# Rattus norvegicus Eukaryotic translation initiation factor 4E (Eif4e)

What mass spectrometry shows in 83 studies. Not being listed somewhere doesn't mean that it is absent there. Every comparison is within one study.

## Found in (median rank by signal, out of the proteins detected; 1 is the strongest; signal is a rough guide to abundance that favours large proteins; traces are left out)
• NR8383 cells: rank 580 of 6000 (1 study)
• PC12 cells: rank 520 of 3600 (3 studies, 430 to 580)
• thymus: rank 560 of 3800 (1 study)
• cultured neuronal cells: rank 720 of 6300 (1 study)
• INS-1 cells: rank 650 of 5000 (1 study)
• RCS cells: rank 570 of 3400 (1 study)
• heart primordium: rank 840 of 7200 (1 study)
• submandibular gland: rank 700 of 4700 (1 study)
• spleen: rank 540 of 2600 (1 study)
• INS-1 832/13 cells: rank 640 of 3200 (1 study)
• primitive heart tube: rank 980 of 7100 (1 study)
• testis: rank 650 of 3000 (4 studies, 350 to 1000)
• ovary: rank 630 of 2400 (1 study)
• bone marrow mesenchymal stromal cells: rank 1100 of 7300 (1 study)
• cardiomyocytes: rank 840 of 3500 (4 studies, 620 to 1500)
• lung: rank 1100 of 5100 (3 studies, 780 to 2200)
• skin: rank 430 of 780 (1 study)
• INS-1E cells: rank 1200 of 6300 (2 studies, 1000 to 1500)
• cerebral cortex: rank 980 of 3900 (1 study)
• frontal cortex: rank 1300 of 5800 (2 studies, 720 to 1900)
• kidney tubules: rank 1400 of 5900 (1 study)
• spinal cord: rank 1400 of 5500 (4 studies, 940 to 2600)
• cortical neurons: rank 1100 of 3300 (2 studies, 990 to 1300)
• oligodendrocyte precursor cells: rank 1200 of 3400 (1 study)
• astrocytes: rank 1200 of 3700 (1 study)
• heart: rank 1300 of 4100 (10 studies, middle half 920 to 1600)
• lateral septum: rank 1300 of 3800 (1 study)
• muscle: rank 840 of 1400 (1 study)
• right ventricle: rank 1600 of 5300 (1 study)
• R28 cells: rank 1500 of 4200 (1 study)
• glomerulus: rank 1800 of 6200 (1 study)
• liver: rank 1400 of 3400 (11 studies, middle half 980 to 1400)
• heart left ventricle: rank 1400 of 3300 (4 studies, 1200 to 1900)
• primary hepatocytes: rank 1200 of 2200 (1 study)
• left ventricle: rank 1800 of 5400 (1 study)
• atrial cardiomyocytes: rank 1700 of 4400 (1 study)
• brain: rank 1500 of 3000 (8 studies, middle half 1200 to 1600)
• kidney: rank 1700 of 4000 (6 studies, 860 to 2400)
• heart ventricle: rank 1200 of 2100 (1 study)
• left atrium: rank 2100 of 5600 (1 study)
• right atrium: rank 2100 of 5700 (1 study)
• cardiac fibroblasts: rank 1500 of 2800 (1 study)
• skeletal muscle: rank 1400 of 2600 (2 studies, 550 to 2300)
• prostate: rank 1800 of 3900 (1 study)
• neocortex: rank 1700 of 3300 (1 study)
• medial amygdala: rank 2000 of 4500 (1 study)
• hippocampus: rank 2000 of 4600 (8 studies, middle half 1700 to 2100)
• neurointermediate lobe of pituitary: rank 2700 of 7400 (2 studies, 2400 to 3100)
• nucleus accumbens: rank 2500 of 5900 (2 studies, 1900 to 3100)
• cerebellar white matter: rank 2400 of 4900 (1 study)
• cerebellum molecular layer: rank 2600 of 5100 (1 study)
• spermatids: rank 2500 of 4200 (1 study)
• trigeminal ganglion: rank 2900 of 4800 (1 study)
• spermatocytes: rank 2900 of 4300 (1 study)
• Sertoli cells: rank 3000 of 4400 (1 study)

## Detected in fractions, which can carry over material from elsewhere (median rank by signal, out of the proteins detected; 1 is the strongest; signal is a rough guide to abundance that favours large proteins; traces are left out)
• INS-1E cells, membranes: rank 840 of 9300 (1 study)
• INS-1E cells, cytoplasm: rank 800 of 6800 (1 study)
• PC12 cells, culture medium: rank 510 of 1900 (1 study)
• cultured neuronal cells, culture medium: rank 720 of 2900 (1 study)
• INS-1E cells, nucleus: rank 2000 of 9300 (1 study)

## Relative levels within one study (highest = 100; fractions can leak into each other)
• testis 100, skeletal muscle 56, spleen 51, liver 41, down to heart 31
• testis 100, lung 33, kidney 33, skeletal muscle 25
• fractions of INS-1E cells: cytoplasm 100, membranes 62, whole 53, nucleus 24

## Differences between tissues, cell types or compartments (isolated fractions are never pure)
• nucleus vs total lysate — Rattus norvegicus INS-1E cells — 2.3× lower (n=3)
• skeletal muscle vs heart — Rattus norvegicus — 2× higher (n=8, technical repeats)
• testis vs liver, both fresh frozen — Rattus norvegicus — 2.5× higher (n=4)
• testis vs kidney — Rattus norvegicus — 3.1× higher (n=4)
• testis vs liver — Rattus norvegicus — 2.3× higher (n=3)